LGALS3BP, Galectin-3-binding protein, Sus scrofa

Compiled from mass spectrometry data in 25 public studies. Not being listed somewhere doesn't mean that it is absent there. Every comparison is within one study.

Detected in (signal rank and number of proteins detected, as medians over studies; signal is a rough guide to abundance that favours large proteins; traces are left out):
- ileum — rank 61 of 3300 (1 study)
- blood plasma — rank 160 of 1000 (1 study)
- endometrium — rank 400 of 5100 (1 study)
- blood serum — rank 130 of 320 (1 study)
- pituitary gland — rank 890 of 6400 (1 study)
- cerebrospinal fluid — rank 330 of 740 (1 study)
- glomerulus — rank 530 of 1400 (1 study)
- granulosa cells — rank 1000 of 3100 (1 study)
- small intestine submucosa — rank 740 of 1300 (1 study)
- lung — rank 1600 of 6100 (1 study)
- proximal colon — rank 1300 of 3500 (1 study)
- stomach fundus — rank 1100 of 2400 (1 study)
- lung upper lobe — rank 1200 of 2900 (1 study)
- lung lower lobe — rank 1300 of 3200 (1 study)
- liver — rank 1800 of 5600 (1 study)
- sperm — rank 1200 of 1800 (1 study)
- lung — rank 1900 of 4600 (1 study)
- stomach pylorus — rank 1600 of 3000 (1 study)
- heart left ventricle — rank 1800 of 3500 (1 study)
- breast — rank 1400 of 2200 (1 study)
- pancreatic ductal organoids — rank 2900 of 8300 (1 study)
- anterior pituitary cells — rank 2800 of 6400 (1 study)
- pancreas — rank 2700 of 6000 (1 study)
- kidney — rank 2200 of 3300 (1 study)

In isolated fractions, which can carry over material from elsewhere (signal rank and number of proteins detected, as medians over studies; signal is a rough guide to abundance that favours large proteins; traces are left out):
- blood serum, depleted of abundant proteins — rank 64 of 390 (1 study)
- blood plasma, depleted of abundant proteins — rank 140 of 1100 (1 study)
- liver, microsomes — rank 300 of 1600 (1 study)
- seminal plasma, extracellular vesicles — rank 480 of 1800 (1 study)
- artery, decellularized extracellular matrix — rank 680 of 2400 (1 study)

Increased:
- PEDV infection vs uninfected control, in jejunum of 7-day-old piglets: 2.4x (n=7)